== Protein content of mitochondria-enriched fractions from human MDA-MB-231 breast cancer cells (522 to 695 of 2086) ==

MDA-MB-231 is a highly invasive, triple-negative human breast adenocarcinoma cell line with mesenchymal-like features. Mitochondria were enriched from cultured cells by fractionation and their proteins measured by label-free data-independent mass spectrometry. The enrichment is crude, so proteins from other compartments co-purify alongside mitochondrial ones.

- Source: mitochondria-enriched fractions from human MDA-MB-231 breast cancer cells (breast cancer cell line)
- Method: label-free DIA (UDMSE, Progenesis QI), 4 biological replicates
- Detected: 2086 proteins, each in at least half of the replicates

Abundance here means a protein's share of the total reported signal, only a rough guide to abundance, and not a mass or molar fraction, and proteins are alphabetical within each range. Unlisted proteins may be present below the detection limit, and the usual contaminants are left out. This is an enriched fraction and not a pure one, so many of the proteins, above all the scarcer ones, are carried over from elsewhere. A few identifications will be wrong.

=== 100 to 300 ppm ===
{"Gene": "A2ML1", "Known location": "secreted"}
{"Gene": "ACAD10", "Known location": ""}
{"Gene": "ADAMTSL1", "Known location": "secreted and extracellular space"}
{"Gene": "ADCY10", "Known location": "cell membrane and cytoplasm"}
{"Gene": "ADCY6", "Known location": "cell membrane and cell projection"}
{"Gene": "AGK", "Known location": "mitochondrion"}
{"Gene": "AHSA1", "Known location": "cytoplasm and cytosol"}
{"Gene": "AIFM1", "Known location": "mitochondrion and cytoplasm"}
{"Gene": "AK3", "Known location": "mitochondrion"}
{"Gene": "ANGPTL3", "Known location": "secreted and cell projection"}
{"Gene": "ANK2", "Known location": "cytoplasm and cytoskeleton"}
{"Gene": "ANK3", "Known location": "cytoplasm and cytoskeleton"}
{"Gene": "ANKRD13B", "Known location": "cell membrane and late endosome"}
{"Gene": "ANKRD36B", "Known location": ""}
{"Gene": "AP2A1", "Known location": "cell membrane and membrane"}
{"Gene": "ARCN1", "Known location": "cytoplasm and Golgi"}
{"Gene": "ARFGEF1", "Known location": "cytoplasm and perinuclear region"}
{"Gene": "ASXL3", "Known location": "nucleus"}
{"Gene": "ATAD3A", "Known location": "mitochondrion"}
{"Gene": "ATAD5", "Known location": "nucleus"}
{"Gene": "ATP2A1", "Known location": "endoplasmic reticulum and sarcoplasmic reticulum membrane"}
{"Gene": "ATRNL1", "Known location": "membrane"}
{"Gene": "BRD1", "Known location": "nucleus and chromosome"}
{"Gene": "BRIP1", "Known location": "nucleus and cytoplasm"}
{"Gene": "CALD1", "Known location": "cytoplasm and cytoskeleton"}
{"Gene": "CALM3/CALM1/CALM2", "Known location": "cytoplasm and cytoskeleton"}
{"Gene": "CCDC174", "Known location": "nucleus"}
{"Gene": "CCDC7", "Known location": ""}
{"Gene": "CCSER2", "Known location": "cytoplasm and cytoskeleton"}
{"Gene": "CDK5RAP2", "Known location": "cytoplasm and cytoskeleton"}
{"Gene": "CECR2", "Known location": "nucleus"}
{"Gene": "CENPF", "Known location": "cytoplasm and perinuclear region"}
{"Gene": "CEP135", "Known location": "cytoplasm and cytoskeleton"}
{"Gene": "CEP152", "Known location": "cytoplasm and cytoskeleton"}
{"Gene": "CNTRL", "Known location": "cytoplasm and cytoskeleton"}
{"Gene": "COL7A1", "Known location": "secreted and extracellular space"}
{"Gene": "COPB1", "Known location": "cytoplasm and Golgi"}
{"Gene": "CSRP1", "Known location": "nucleus"}
{"Gene": "CTSD", "Known location": "lysosome and melanosome"}
{"Gene": "CTSZ", "Known location": "lysosome"}
{"Gene": "CYB5R3", "Known location": "endoplasmic reticulum and mitochondrion"}
{"Gene": "DDOST", "Known location": "endoplasmic reticulum"}
{"Gene": "DLD", "Known location": "mitochondrion and nucleus"}
{"Gene": "DNAH2", "Known location": "cytoplasm and cytoskeleton"}
{"Gene": "DNAH7", "Known location": "cytoplasm and cytoskeleton"}
{"Gene": "DNAJA1", "Known location": "membrane and cytoplasm"}
{"Gene": "DNAJA2", "Known location": "membrane"}
{"Gene": "DNAJC13", "Known location": "early endosome and early endosome membrane"}
{"Gene": "DOCK10", "Known location": "nucleus and cytoplasm"}
{"Gene": "DOCK9", "Known location": "endomembrane system"}
{"Gene": "DRC7", "Known location": "cell projection and cilium"}
{"Gene": "DUOX2", "Known location": "apical cell membrane and cell junction"}
{"Gene": "EDEM3", "Known location": "endoplasmic reticulum"}
{"Gene": "EIF3L", "Known location": "cytoplasm"}
{"Gene": "EPPK1", "Known location": "cytoplasm and cytoskeleton"}
{"Gene": "ERCC6L2", "Known location": "nucleus and cytoplasm"}
{"Gene": "ERICH3", "Known location": "cell projection and cilium"}
{"Gene": "FAM135A", "Known location": ""}
{"Gene": "FAM184A", "Known location": "cytoplasm and p-body"}
{"Gene": "FAT1", "Known location": "cell membrane and nucleus"}
{"Gene": "FCHO1", "Known location": "membrane and clathrin-coated pit"}
{"Gene": "FERMT2", "Known location": "cytoplasm and cell cortex"}
{"Gene": "FRMD4A", "Known location": "cytoplasm and cytoskeleton"}
{"Gene": "GNB4", "Known location": ""}
{"Gene": "GNG12", "Known location": "cell membrane"}
{"Gene": "GNS", "Known location": "lysosome"}
{"Gene": "GPD2", "Known location": "mitochondrion"}
{"Gene": "GSE1", "Known location": ""}
{"Gene": "HERC5", "Known location": "cytoplasm and perinuclear region"}
{"Gene": "HIBCH", "Known location": "mitochondrion"}
{"Gene": "HIVEP1", "Known location": "nucleus and cytoplasm"}
{"Gene": "HNRNPA2B1", "Known location": "nucleus and nucleoplasm"}
{"Gene": "HNRNPC", "Known location": "nucleus"}
{"Gene": "HSP90AA2P", "Known location": "cytoplasm"}
{"Gene": "HSPA6/HSPA7", "Known location": ""}
{"Gene": "ILVBL", "Known location": "endoplasmic reticulum"}
{"Gene": "IQCH", "Known location": ""}
{"Gene": "J3KR12", "Known location": ""}
{"Gene": "KIF13A", "Known location": "cytoplasm and cytoskeleton"}
{"Gene": "KIF1A", "Known location": "cytoplasm and cytoskeleton"}
{"Gene": "KIF27", "Known location": "cytoplasm and cytoskeleton"}
{"Gene": "KIF3B", "Known location": "cytoplasm and cytoskeleton"}
{"Gene": "LAMA3", "Known location": "secreted and extracellular space"}
{"Gene": "LARP1B", "Known location": ""}
{"Gene": "LASP1", "Known location": "cytoplasm and cell cortex"}
{"Gene": "LCORL", "Known location": "nucleus"}
{"Gene": "LDLR", "Known location": "cell membrane and membrane"}
{"Gene": "LRP2", "Known location": "apical cell membrane and endosome lumen"}
{"Gene": "LYAR", "Known location": "nucleus and nucleolus"}
{"Gene": "MAP7D2", "Known location": "cytoplasm and cytoskeleton"}
{"Gene": "MAPRE1", "Known location": "cytoplasm and cytoskeleton"}
{"Gene": "MCF2L2", "Known location": ""}
{"Gene": "MGAT5B", "Known location": "Golgi"}
{"Gene": "MROH2A", "Known location": ""}
{"Gene": "MROH2B", "Known location": "cytoplasm and cytoplasmic vesicle"}
{"Gene": "MRPL13", "Known location": "mitochondrion"}
{"Gene": "MRPL39", "Known location": "mitochondrion"}
{"Gene": "MRPS31", "Known location": "mitochondrion"}
{"Gene": "MYBBP1A", "Known location": "cytoplasm and nucleus"}
{"Gene": "MYO18B", "Known location": "cytoplasm and nucleus"}
{"Gene": "MYO1A", "Known location": ""}
{"Gene": "NDUFA9", "Known location": "mitochondrion"}
{"Gene": "NDUFS8", "Known location": "mitochondrion"}
{"Gene": "NF1", "Known location": "nucleus and nucleolus"}
{"Gene": "NUP133", "Known location": "nucleus and nuclear pore complex"}
{"Gene": "NYNRIN", "Known location": "membrane"}
{"Gene": "PCCB", "Known location": "mitochondrion"}
{"Gene": "PDAP1", "Known location": ""}
{"Gene": "PEAK1", "Known location": "cytoplasm and cytoskeleton"}
{"Gene": "PER2", "Known location": "nucleus and cytoplasm"}
{"Gene": "PGK1/PGK2", "Known location": "cytoplasm and cytosol"}
{"Gene": "PGRMC2", "Known location": "membrane and nucleus"}
{"Gene": "PHF20", "Known location": "nucleus"}
{"Gene": "PHGDH", "Known location": ""}
{"Gene": "PLCB1", "Known location": "nucleus and cytoplasm"}
{"Gene": "PLD1", "Known location": "cytoplasm and perinuclear region"}
{"Gene": "PLEKHA7", "Known location": "cell junction and adherens junction"}
{"Gene": "PLIN5", "Known location": "lipid droplet and cytoplasm"}
{"Gene": "POLR1A", "Known location": "nucleus and nucleolus"}
{"Gene": "POLR2A", "Known location": "nucleus and cytoplasm"}
{"Gene": "POTEE", "Known location": ""}
{"Gene": "PPA1", "Known location": "cytoplasm"}
{"Gene": "PRDX5", "Known location": "mitochondrion and cytoplasm"}
{"Gene": "PTCD3", "Known location": "mitochondrion"}
{"Gene": "PTPRM", "Known location": "cell membrane"}
{"Gene": "RAB10", "Known location": "cytoplasmic vesicle membrane and Golgi"}
{"Gene": "RAB15", "Known location": "cell membrane"}
{"Gene": "RB1", "Known location": "nucleus and cytoplasm"}
{"Gene": "RBM25", "Known location": "nucleus and cytoplasm"}
{"Gene": "RECQL", "Known location": "nucleus"}
{"Gene": "REEP5", "Known location": "endoplasmic reticulum and sarcoplasmic reticulum membrane"}
{"Gene": "REV3L", "Known location": "nucleus"}
{"Gene": "RFC1", "Known location": "nucleus"}
{"Gene": "RPL14", "Known location": "cytoplasm"}
{"Gene": "RPL23A", "Known location": "cytoplasm and nucleus"}
{"Gene": "RPS16", "Known location": "cytoplasm and nucleus"}
{"Gene": "RPS18", "Known location": "cytoplasm"}
{"Gene": "RPS6KA1", "Known location": "nucleus and cytoplasm"}
{"Gene": "SEC22B", "Known location": "endoplasmic reticulum and Golgi"}
{"Gene": "SERPINB7", "Known location": "cytoplasm"}
{"Gene": "SF3A2", "Known location": "nucleus"}
{"Gene": "SF3B2", "Known location": "nucleus"}
{"Gene": "SFI1", "Known location": "cytoplasm and cytoskeleton"}
{"Gene": "SIM2", "Known location": "nucleus"}
{"Gene": "SIPA1L1", "Known location": "cytoplasm and cytoskeleton"}
{"Gene": "SLC16A3", "Known location": "cell membrane and basolateral cell membrane"}
{"Gene": "SMARCC1", "Known location": "nucleus and cytoplasm"}
{"Gene": "SMC3", "Known location": "nucleus and chromosome"}
{"Gene": "SOD2", "Known location": "mitochondrion"}
{"Gene": "SPCS2", "Known location": "endoplasmic reticulum"}
{"Gene": "SPEN", "Known location": "nucleus"}
{"Gene": "SRSF10", "Known location": "nucleus and cytoplasm"}
{"Gene": "SSRP1", "Known location": "nucleus and nucleolus"}
{"Gene": "STARD10", "Known location": "cell projection and cilium"}
{"Gene": "STK10", "Known location": "cell membrane"}
{"Gene": "STT3A", "Known location": "endoplasmic reticulum"}
{"Gene": "SYNJ1", "Known location": "cytoplasm and perinuclear region"}
{"Gene": "TBRG4", "Known location": "mitochondrion"}
{"Gene": "TDRD7", "Known location": "cytoplasm"}
{"Gene": "THBS2", "Known location": ""}
{"Gene": "TNRC18", "Known location": ""}
{"Gene": "TOR1AIP1", "Known location": "nucleus"}
{"Gene": "TPR", "Known location": "nucleus and nuclear pore complex"}
{"Gene": "TRIM46", "Known location": "cell projection and axon"}
{"Gene": "TRIO", "Known location": "cytoplasm and cell projection"}
{"Gene": "TRPM7/TOMM20/C6orf118", "Known location": "cell membrane and cytoplasmic vesicle membrane"}
{"Gene": "TRRAP", "Known location": "nucleus"}
{"Gene": "TSC2", "Known location": "lysosome and cytoplasm"}
{"Gene": "UHRF1BP1", "Known location": ""}
{"Gene": "UNC13C", "Known location": "cytoplasm and membrane"}
{"Gene": "UTP20", "Known location": "nucleus and nucleolus"}
{"Gene": "VDAC3", "Known location": "mitochondrion and membrane"}
{"Gene": "VILL", "Known location": ""}
{"Gene": "ZZZ3", "Known location": "nucleus"}